Macaca mulatta AKR7L Aldo-keto reductase family 7, member A2 (aflatoxin aldehyde reductase)

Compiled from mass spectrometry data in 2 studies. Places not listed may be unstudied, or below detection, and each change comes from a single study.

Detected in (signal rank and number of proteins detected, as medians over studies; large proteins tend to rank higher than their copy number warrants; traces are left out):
  thymus; no. 610 of 6800 (1 study)
  ovary; no. 580 of 4400 (1 study)
  adrenal gland; no. 770 of 7100 (1 study)
  pituitary gland; no. 900 of 7200 (1 study)
  skin of back; no. 840 of 5300 (1 study)
  fallopian tube; no. 1100 of 6400 (1 study)
  carotid artery; no. 890 of 4500 (1 study)
  pancreas; no. 980 of 5300 (1 study)
  cecum; no. 1100 of 6500 (1 study)
  aortic arch; no. 1100 of 4800 (1 study)
  entorhinal cortex; no. 600 of 1300 (1 study)
  thyroid gland; no. 1300 of 5000 (1 study)
  hippocampus; no. 1500 of 5800 (1 study)
  lung; no. 1500 of 6200 (1 study)
  hypothalamus; no. 1600 of 6100 (1 study)
  femoral vein; no. 1200 of 3300 (1 study)
  superior temporal gyrus; no. 1800 of 6000 (1 study)
  facial skin; no. 1400 of 3400 (1 study)
  supramarginal gyrus; no. 1900 of 6200 (1 study)
  frontal pole; no. 2100 of 6000 (1 study)
  heart; no. 1900 of 3300 (1 study)